**Methyl-CpG binding protein 2 (MECP2) in Sus scrofa**

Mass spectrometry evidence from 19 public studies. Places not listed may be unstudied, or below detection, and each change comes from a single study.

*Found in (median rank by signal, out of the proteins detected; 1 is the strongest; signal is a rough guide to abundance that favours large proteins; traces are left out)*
- lung; no. 760 of 4600 (1 study)
- glomerulus; no. 500 of 1400 (1 study)
- peripheral blood mononuclear cells; no. 760 of 2800 (1 study)
- skeletal muscle; no. 430 of 780 (1 study)
- lung; no. 1200 of 6100 (1 study)
- kidney; no. 1000 of 3300 (1 study)
- granulosa cells; no. 1200 of 4300 (1 study)
- pancreas; no. 1800 of 6500 (2 studies, 1300 to 2400)
- heart left ventricle; no. 1400 of 3500 (1 study)
- longissimus dorsi muscle; no. 1800 of 5100 (1 study)
- endometrium; no. 1900 of 5100 (1 study)
- airway leukocytes; no. 1500 of 2400 (1 study)
- lung lower lobe; no. 1800 of 3200 (1 study)
- caudate nucleus; no. 2300 of 5100 (1 study)
- cerebral cortex; no. 2300 of 4600 (1 study)
- jejunum; no. 2000 of 3500 (1 study)
- liver; no. 2700 of 5600 (1 study)
- anterior pituitary cells; no. 3000 of 6400 (1 study)
- pancreatic ductal organoids; no. 3800 of 8300 (1 study)